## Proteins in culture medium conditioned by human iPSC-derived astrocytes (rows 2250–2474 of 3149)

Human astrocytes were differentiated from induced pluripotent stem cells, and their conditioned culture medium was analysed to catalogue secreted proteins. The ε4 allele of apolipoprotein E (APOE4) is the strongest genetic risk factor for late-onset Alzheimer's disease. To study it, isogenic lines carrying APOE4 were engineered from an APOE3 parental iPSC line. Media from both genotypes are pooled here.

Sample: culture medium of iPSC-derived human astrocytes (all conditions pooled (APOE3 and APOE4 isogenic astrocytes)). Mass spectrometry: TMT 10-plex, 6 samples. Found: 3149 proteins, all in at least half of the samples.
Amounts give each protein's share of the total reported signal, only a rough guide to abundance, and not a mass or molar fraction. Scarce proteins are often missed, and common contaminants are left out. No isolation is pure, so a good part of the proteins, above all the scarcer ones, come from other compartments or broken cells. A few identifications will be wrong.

| gene | description | share (ppm) | usual location |
| --- | --- | --- | --- |
| FAM107B | Protein FAM107B | 6.7 |  |
| MAN2B2 | Epididymis-specific alpha-mannosidase | 6.7 | secreted |
| ATP6V1F | V-type proton ATPase subunit F | 6.7 | cytoplasmic vesicle and secretory vesicle |
| ATF6B | Cyclic AMP-dependent transcription factor ATF-6 beta | 6.6 | endoplasmic reticulum and nucleus |
| MSLN | Mesothelin | 6.6 | cell membrane and Golgi |
| SNRPN/SNRPB | Small nuclear ribonucleoprotein-associated protein N | 6.6 | nucleus |
| KHDRBS3 | KH domain-containing, RNA-binding, signal transduction-associated protein 3 | 6.6 | nucleus |
| FKBP15 | FK506-binding protein 15 | 6.6 | cytoplasm and cell projection |
| TIMP3 | Metalloproteinase inhibitor 3 | 6.6 | secreted and extracellular space |
| NEDD4 | E3 ubiquitin-protein ligase NEDD4 | 6.6 | cytoplasm and nucleus |
| CAMSAP2 | Calmodulin-regulated spectrin-associated protein 2 | 6.6 | cytoplasm and cytoskeleton |
| HNRNPUL2 | Heterogeneous nuclear ribonucleoprotein U-like protein 2 | 6.6 | nucleus |
| GIGYF2 | GRB10-interacting GYF protein 2 | 6.5 |  |
| NLN | Neurolysin, mitochondrial | 6.5 | mitochondrion and cytoplasm |
| CDC42EP4 | Cdc42 effector protein 4 | 6.5 | endomembrane system and cytoplasm |
| LRSAM1 | E3 ubiquitin-protein ligase LRSAM1 | 6.5 | cytoplasm |
| OSBPL1A | Oxysterol-binding protein-related protein 1 | 6.5 | late endosome |
| ARHGEF17 | Rho guanine nucleotide exchange factor 17 | 6.4 |  |
| BLOC1S1 | Biogenesis of lysosome-related organelles complex 1 subunit 1 | 6.4 | mitochondrion and cytoplasm |
| IGF2BP3 | Insulin-like growth factor 2 mRNA-binding protein 3 | 6.4 | nucleus and cytoplasm |
| VPS13D | Intermembrane lipid transfer protein VPS13D | 6.4 |  |
| TBC1D24 | TBC1 domain family member 24 | 6.4 | cell membrane and cytoplasm |
| REPS1 | RalBP1-associated Eps domain-containing protein 1 | 6.4 | membrane and clathrin-coated pit |
| NOTCH3 | Neurogenic locus notch homolog protein 3 | 6.4 | cell membrane and nucleus |
| LRIG1 | Leucine-rich repeats and immunoglobulin-like domains protein 1 | 6.4 | cell membrane |
| CADM4 | Cell adhesion molecule 4 | 6.3 | membrane |
| SF3B4 | Splicing factor 3B subunit 4 | 6.3 | nucleus |
| GYG2 | Glycogenin-2 | 6.3 | cytoplasm and nucleus |
| PDPN | Podoplanin | 6.3 | membrane and cell projection |
| TATDN1 | Deoxyribonuclease TATDN1 | 6.3 | nucleus |
| SNX4 | Sorting nexin-4 | 6.3 | early endosome membrane |
| BRCC3 | Lys-63-specific deubiquitinase BRCC36 | 6.3 | nucleus and cytoplasm |
| NOTCH1 | Neurogenic locus notch homolog protein 1 | 6.3 | cell membrane and late endosome membrane |
| RAB3GAP2 | Rab3 GTPase-activating protein non-catalytic subunit | 6.3 | cytoplasm and endoplasmic reticulum |
| CARM1 | Histone-arginine methyltransferase CARM1 | 6.2 | nucleus and cytoplasm |
| LSM4 | U6 snRNA-associated Sm-like protein LSm4 | 6.2 | nucleus |
| EIF1AD | Probable RNA-binding protein EIF1AD | 6.2 | nucleus |
| NLGN1 | Neuroligin-1 | 6.2 | cell membrane and postsynaptic density |
| DMD | Dystrophin | 6.2 | cell membrane and sarcolemma |
| SMARCA5 | SWI/SNF-related matrix-associated actin-dependent regulator of chromatin subfamily A member 5 | 6.2 | nucleus and chromosome |
| H1-10 | Histone H1.10 | 6.2 | nucleus and chromosome |
| PPP3R1 | Calcineurin subunit B type 1 | 6.2 | cytoplasm and cytosol |
| PACS1 | Phosphofurin acidic cluster sorting protein 1 | 6.2 | Golgi |
| SERPINA3 | Alpha-1-antichymotrypsin | 6.1 | secreted |
| IL6ST | Interleukin-6 receptor subunit beta | 6.1 | cell membrane and secreted |
| FNTA | Protein farnesyltransferase/geranylgeranyltransferase type-1 subunit alpha | 6.1 |  |
| WASHC4 | WASH complex subunit 4 | 6.1 | early endosome |
| OTUD6B | Deubiquitinase OTUD6B | 6.1 |  |
| ATG7 | Ubiquitin-like modifier-activating enzyme ATG7 | 6.1 | cytoplasm and preautophagosomal structure |
| CREB1/ATF1/CREM | Cyclic AMP-responsive element-binding protein 1 | 6.1 | nucleus |
| UNC45A | Protein unc-45 homolog A | 6.1 | cytoplasm and perinuclear region |
| ATF7IP | Activating transcription factor 7-interacting protein 1 | 6.1 | nucleus |
| HMOX1 | Heme oxygenase 1 | 6.1 | endoplasmic reticulum |
| ARF4 | ADP-ribosylation factor 4 | 6.1 | Golgi and membrane |
| EEF1E1 | Eukaryotic translation elongation factor 1 epsilon-1 | 6.1 | cytoplasm and cytosol |
| C12orf57 | Protein C10 | 6 | cytoplasm |
| DNPEP | Aspartyl aminopeptidase | 6 | cytoplasm |
| IPO4 | Importin-4 | 6 | cytoplasm and nucleus |
| SNAP23 | Synaptosomal-associated protein 23 | 6 | cell membrane and synapse |
| COL4A6 | Collagen alpha-6(IV) chain | 6 | secreted and extracellular space |
| CYFIP2 | Cytoplasmic FMR1-interacting protein 2 | 6 | cytoplasm and nucleus |
| SPECC1L | Cytospin-A | 6 | cytoplasm and cytoskeleton |
| MRI1 | Methylthioribose-1-phosphate isomerase | 6 | nucleus and cytoplasm |
| ATF6 | Cyclic AMP-dependent transcription factor ATF-6 alpha | 6 | endoplasmic reticulum and Golgi |
| GIPC1 | PDZ domain-containing protein GIPC1 | 6 | cytoplasm and membrane |
| CWC27 | Spliceosome-associated protein CWC27 homolog | 5.9 | nucleus |
| MOB1B/MOB1A | MOB kinase activator 1B | 5.9 | cytoplasm and nucleus |
| CCDC88C | Protein Daple | 5.9 | cytoplasm and cell junction |
| TMX1 | Thioredoxin-related transmembrane protein 1 | 5.9 | endoplasmic reticulum and mitochondrion |
| ADAMTS7 | A disintegrin and metalloproteinase with thrombospondin motifs 7 | 5.9 | secreted and extracellular space |
| ZBTB14 | Zinc finger and BTB domain-containing protein 14 | 5.9 | nucleus |
| SMNDC1 | Survival of motor neuron-related-splicing factor 30 | 5.9 | nucleus and cajal body |
| CPVL | Probable serine carboxypeptidase CPVL | 5.9 |  |
| TMX2 | Thioredoxin-related transmembrane protein 2 | 5.9 | endoplasmic reticulum and mitochondrion |
| PPP1R9B | Neurabin-2 | 5.9 | cytoplasm and cytoskeleton |
| HMOX2 | Heme oxygenase 2 | 5.9 | microsome membrane and endoplasmic reticulum |
| XIAP | E3 ubiquitin-protein ligase XIAP | 5.8 | cytoplasm and nucleus |
| ARHGEF7 | Rho guanine nucleotide exchange factor 7 | 5.8 | cell junction and focal adhesion |
| GPM6A | Neuronal membrane glycoprotein M6-a | 5.8 | cell membrane and cell projection |
| DYNLL1 | Dynein light chain 1, cytoplasmic | 5.8 | cytoplasm and cytoskeleton |
| B4GALT5 | Beta-1,4-galactosyltransferase 5 | 5.8 | Golgi |
| VCPIP1 | Deubiquitinating protein VCPIP1 | 5.8 | nucleus and cytoplasm |
| PDLIM7 | PDZ and LIM domain protein 7 | 5.8 | cytoplasm and cytoskeleton |
| ANKRD13A | Ankyrin repeat domain-containing protein 13A | 5.8 | cell membrane and late endosome |
| CDKN2C | Cyclin-dependent kinase 4 inhibitor C | 5.7 |  |
| PCYOX1 | Prenylcysteine oxidase 1 | 5.7 | lysosome |
| FNTB | Protein farnesyltransferase subunit beta | 5.7 |  |
| PRRC1 | Protein PRRC1 | 5.7 | Golgi and cytoplasm |
| RBM14 | RNA-binding protein 14 | 5.7 | nucleus and nucleolus |
| EIF4A3 | Eukaryotic initiation factor 4A-III | 5.7 | nucleus and cytoplasm |
| IGSF3 | Immunoglobulin superfamily member 3 | 5.7 | membrane |
| VAV2 | Guanine nucleotide exchange factor VAV2 | 5.6 |  |
| SCCPDH | Saccharopine dehydrogenase-like oxidoreductase | 5.6 |  |
| PCSK9 | Proprotein convertase subtilisin/kexin type 9 | 5.6 | cytoplasm and secreted |
| MEAK7 | MTOR-associated protein MEAK7 | 5.6 | membrane and cytoplasm |
| TMED10 | Transmembrane emp24 domain-containing protein 10 | 5.6 | endoplasmic reticulum and Golgi |
| NUP43 | Nucleoporin Nup43 | 5.6 | chromosome and centromere |
| CYB5R3 | NADH-cytochrome b5 reductase 3 | 5.6 | endoplasmic reticulum and mitochondrion |
| SRP19 | Signal recognition particle 19 kDa protein | 5.6 | cytoplasm and nucleus |
| HTATSF1 | 17S U2 SnRNP complex component HTATSF1 | 5.6 | nucleus and chromosome |
| SEC61A1 | Protein transport protein Sec61 subunit alpha isoform 1 | 5.6 | endoplasmic reticulum |
| ATXN2 | Ataxin-2 | 5.6 | cytoplasm |
| GTPBP1 | GTP-binding protein 1 | 5.6 | cytoplasm |
| CUX1 | Protein CASP | 5.6 | Golgi |
| BCR | Breakpoint cluster region protein | 5.6 | postsynaptic density and cell projection |
| AP2S1 | AP-2 complex subunit sigma | 5.5 | cell membrane and membrane |
| ADD2 | Beta-adducin | 5.5 | cytoplasm and cytoskeleton |
| TRIP10 | Cdc42-interacting protein 4 | 5.5 | cytoplasm and cytoskeleton |
| TOR2A | Torsin-2A | 5.5 | endoplasmic reticulum |
| ERI3 | ERI1 exoribonuclease 3 | 5.5 |  |
| GPD1L | Glycerol-3-phosphate dehydrogenase 1-like protein | 5.5 | cytoplasm |
| VPS4A | Vacuolar protein sorting-associated protein 4A | 5.5 | late endosome membrane and midbody |
| USP39 | Ubiquitin carboxyl-terminal hydrolase 39 | 5.5 | nucleus |
| ASTN1 | Astrotactin-1 | 5.5 | cell membrane and perikaryon |
| DCTN4 | Dynactin subunit 4 | 5.4 | cytoplasm and cytoskeleton |
| ERP44 | Endoplasmic reticulum resident protein 44 | 5.4 | endoplasmic reticulum |
| THYN1 | Thymocyte nuclear protein 1 | 5.4 | nucleus |
| DDT/DDTL | D-dopachrome decarboxylase | 5.4 | cytoplasm |
| POR | NADPH--cytochrome P450 reductase | 5.4 | endoplasmic reticulum |
| SART1 | U4/U6.U5 tri-snRNP-associated protein 1 | 5.4 | nucleus |
| MAP7D3 | MAP7 domain-containing protein 3 | 5.4 | cytoplasm and cytoskeleton |
| STXBP3 | Syntaxin-binding protein 3 | 5.4 | cytoplasm and cytosol |
| ACADVL | Very long-chain specific acyl-CoA dehydrogenase, mitochondrial | 5.4 | mitochondrion |
| BCL2L1 | Bcl-2-like protein 1 | 5.4 | mitochondrion and cytoplasmic vesicle |
| CCM2 | Cerebral cavernous malformations 2 protein | 5.4 | cytoplasm |
| OXR1 | Oxidation resistance protein 1 | 5.4 | mitochondrion |
| MRPL43 | Large ribosomal subunit protein mL43 | 5.4 | mitochondrion |
| PPIL1 | Peptidyl-prolyl cis-trans isomerase-like 1 | 5.4 | nucleus |
| PLOD2 | Procollagen-lysine,2-oxoglutarate 5-dioxygenase 2 | 5.4 | rough endoplasmic reticulum membrane |
| AKT1 | RAC-alpha serine/threonine-protein kinase | 5.3 | cytoplasm and nucleus |
| SYNRG | Synergin gamma | 5.3 | cytoplasm and Golgi |
| WDR12 | Ribosome biogenesis protein WDR12 | 5.3 | nucleus and nucleolus |
| NAA25 | N-alpha-acetyltransferase 25, NatB auxiliary subunit | 5.3 | cytoplasm |
| UPF1 | Regulator of nonsense transcripts 1 | 5.2 | cytoplasm and p-body |
| AP3M1 | AP-3 complex subunit mu-1 | 5.2 | Golgi and cytoplasmic vesicle membrane |
| ABHD14B | Putative protein-lysine deacylase ABHD14B | 5.2 | cytoplasm and nucleus |
| RAB5B | Ras-related protein Rab-5B | 5.2 | cell membrane and early endosome membrane |
| COL16A1 | Collagen alpha-1(XVI) chain | 5.2 | secreted and extracellular space |
| COL21A1 | Collagen alpha-1(XXI) chain | 5.2 | secreted and extracellular space |
| IGBP1 | Immunoglobulin-binding protein 1 | 5.2 | cytoplasm |
| PPP1R12C | Protein phosphatase 1 regulatory subunit 12C | 5.2 | cytoplasm and cytoskeleton |
| OXSM | 3-oxoacyl-[acyl-carrier-protein] synthase, mitochondrial | 5.2 | mitochondrion |
| MAPK10/MAPK8/MAPK9 | Mitogen-activated protein kinase 10 | 5.1 | cytoplasm and membrane |
| ACP2 | Lysosomal acid phosphatase | 5.1 | lysosome |
| GFER | FAD-linked sulfhydryl oxidase ALR | 5.1 | mitochondrion and cytoplasm |
| ARL6IP4 | ADP-ribosylation factor-like protein 6-interacting protein 4 | 5.1 | nucleus and nucleolus |
| RTCA | RNA 3'-terminal phosphate cyclase | 5.1 | nucleus and nucleoplasm |
| HLA-B | HLA class I histocompatibility antigen, B alpha chain | 5.1 | cell membrane and endoplasmic reticulum |
| CALB2/CALB1 | Calretinin | 5.1 | synapse and cell projection |
| CCDC50 | Coiled-coil domain-containing protein 50 | 5.1 | cytoplasm |
| FAM98A | Protein FAM98A | 5.1 |  |
| PALMD | Palmdelphin | 5 | cytoplasm and cell projection |
| CFAP20 | Cilia- and flagella-associated protein 20 | 5 | nucleus and cytoplasm |
| ATP6V1C1 | V-type proton ATPase subunit C 1 | 5 | cytoplasmic vesicle and secretory vesicle |
| HSD17B10 | 3-hydroxyacyl-CoA dehydrogenase type-2 | 5 | mitochondrion |
| MRE11 | Double-strand break repair protein MRE11 | 5 | nucleus and chromosome |
| RRAD | GTP-binding protein RAD | 4.9 | cell membrane |
| STK3 | Serine/threonine-protein kinase 3 | 4.9 | cytoplasm and nucleus |
| PPIH | Peptidyl-prolyl cis-trans isomerase H | 4.9 | nucleus and cytoplasm |
| SIN3A | Paired amphipathic helix protein Sin3a | 4.9 | nucleus and nucleolus |
| PDCD6 | Programmed cell death protein 6 | 4.9 | endoplasmic reticulum and cytoplasmic vesicle |
| GTF3C2 | General transcription factor 3C polypeptide 2 | 4.9 | nucleus |
| MPDZ | Multiple PDZ domain protein | 4.9 | cell membrane and apical cell membrane |
| LSM8 | U6 snRNA-associated Sm-like protein LSm8 | 4.9 | nucleus |
| SRGAP2/SRGAP2C/SRGAP2B | SLIT-ROBO Rho GTPase-activating protein 2 | 4.9 | cell membrane and cell projection |
| RAD21 | Double-strand-break repair protein rad21 homolog | 4.9 | nucleus and chromosome |
| PALM2AKAP2 | PALM2-AKAP2 fusion protein | 4.9 | apical cell membrane |
| ANXA6 | Annexin A6 | 4.9 | cytoplasm and melanosome |
| COPG2 | Coatomer subunit gamma-2 | 4.9 | cytoplasm and cytosol |
| PARP4 | Protein mono-ADP-ribosyltransferase PARP4 | 4.9 | cytoplasm and nucleus |
| FRMPD3 | FERM and PDZ domain-containing protein 3 | 4.9 |  |
| EPHA7 | Ephrin type-A receptor 7 | 4.9 | cell membrane |
| EXOC5 | Exocyst complex component 5 | 4.9 | cytoplasm and midbody |
| OSTF1 | Osteoclast-stimulating factor 1 | 4.8 | cytoplasm |
| RAB24 | Ras-related protein Rab-24 | 4.8 | cytoplasm and cytosol |
| MICALL1 | MICAL-like protein 1 | 4.8 | recycling endosome membrane and late endosome membrane |
| ARPC5L | Actin-related protein 2/3 complex subunit 5-like protein | 4.8 | cytoplasm and cytoskeleton |
| HYPK | Huntingtin-interacting protein K | 4.8 | nucleus and cytoplasm |
| RO60 | RNA-binding protein RO60 | 4.8 | cytoplasm |
| METTL9 | Protein-L-histidine N-pros-methyltransferase | 4.8 | endoplasmic reticulum and mitochondrion |
| PARD3 | Partitioning defective 3 homolog | 4.8 | cytoplasm and endomembrane system |
| TRIOBP | TRIO and F-actin-binding protein | 4.8 | nucleus and cytoplasm |
| ERC2 | ERC protein 2 | 4.8 | cytoplasm and synapse |
| CHD4 | Chromodomain-helicase-DNA-binding protein 4 | 4.8 | nucleus and cytoplasm |
| VPS33A | Vacuolar protein sorting-associated protein 33A | 4.8 | cytoplasmic vesicle and late endosome membrane |
| PALS1 | Protein PALS1 | 4.8 | Golgi and cell membrane |
| TEX264 | Testis-expressed protein 264 | 4.8 | endoplasmic reticulum and cytoplasmic vesicle |
| FUT8 | Alpha-(1,6)-fucosyltransferase | 4.8 | Golgi |
| NUP54 | Nucleoporin p54 | 4.8 | nucleus and nuclear pore complex |
| NPC1 | NPC intracellular cholesterol transporter 1 | 4.8 | late endosome membrane and lysosome |
| TIMM10 | Mitochondrial import inner membrane translocase subunit Tim10 | 4.7 | mitochondrion |
| CSTF1 | Cleavage stimulation factor subunit 1 | 4.7 | nucleus |
| SRGAP3 | SLIT-ROBO Rho GTPase-activating protein 3 | 4.7 |  |
| NUFIP2 | FMR1-interacting protein NUFIP2 | 4.7 | nucleus and cytoplasm |
| MGME1 | Mitochondrial genome maintenance exonuclease 1 | 4.7 | mitochondrion |
| FUCA1 | Tissue alpha-L-fucosidase | 4.7 | lysosome |
| DNAJC13 | DnaJ homolog subfamily C member 13 | 4.7 | early endosome and early endosome membrane |
| MANEAL | Glycoprotein endo-alpha-1,2-mannosidase-like protein | 4.7 | Golgi |
| COX4I1 | Cytochrome c oxidase subunit 4 isoform 1, mitochondrial | 4.7 | mitochondrion |
| USP10 | Ubiquitin carboxyl-terminal hydrolase 10 | 4.6 | cytoplasm and nucleus |
| RPS9 | Small ribosomal subunit protein uS4 | 4.6 | cytoplasm and nucleus |
| PPP6R2 | Serine/threonine-protein phosphatase 6 regulatory subunit 2 | 4.6 | cytoplasm |
| LRRN3 | Leucine-rich repeat neuronal protein 3 | 4.6 | membrane |
| EIPR1 | EARP and GARP complex-interacting protein 1 | 4.6 | Golgi |
| TRIP11 | Thyroid receptor-interacting protein 11 | 4.6 | Golgi and cytoplasm |
| MTOR | Serine/threonine-protein kinase mTOR | 4.6 | lysosome and endoplasmic reticulum |
| ECE1 | Endothelin-converting enzyme 1 | 4.6 | cell membrane |
| GNPDA2 | Glucosamine-6-phosphate deaminase 2 | 4.6 | cytoplasm |
| BABAM1 | BRISC and BRCA1-A complex member 1 | 4.6 | cytoplasm and nucleus |
| CLASP2 | CLIP-associating protein 2 | 4.5 | cytoplasm and cytoskeleton |
| NUDT16L1 | Tudor-interacting repair regulator protein | 4.5 | nucleus |
| TRIM25 | E3 ubiquitin/ISG15 ligase TRIM25 | 4.5 | cytoplasm and stress granule |
| PHAX | Phosphorylated adapter RNA export protein | 4.5 | nucleus and nucleoplasm |
| PLCE1 | 1-phosphatidylinositol 4,5-bisphosphate phosphodiesterase epsilon-1 | 4.5 | cytoplasm and cytosol |
| NUDT11/NUDT10 | Diphosphoinositol polyphosphate phosphohydrolase 3-beta | 4.5 | cytoplasm |
| LRP11 | Low-density lipoprotein receptor-related protein 11 | 4.5 | membrane |
| GON7 | EKC/KEOPS complex subunit GON7 | 4.5 | nucleus |
| MRPL57 | Large ribosomal subunit protein mL63 | 4.4 | mitochondrion |
| PHF6 | PHD finger protein 6 | 4.4 | nucleus and nucleolus |
| RAPH1 | Ras-associated and pleckstrin homology domains-containing protein 1 | 4.4 | cell membrane and cell projection |
| RPA2 | Replication protein A 32 kDa subunit | 4.4 | nucleus and pml body |
| NAV1 | Neuron navigator 1 | 4.4 | cytoplasm and cytoskeleton |
| NCALD | Neurocalcin-delta | 4.4 |  |
| CLEC18A/CLEC18C/CLEC18B | C-type lectin domain family 18 member A | 4.4 | secreted and endoplasmic reticulum |
| KIF23 | Kinesin-like protein KIF23 | 4.4 | nucleus and cytoplasm |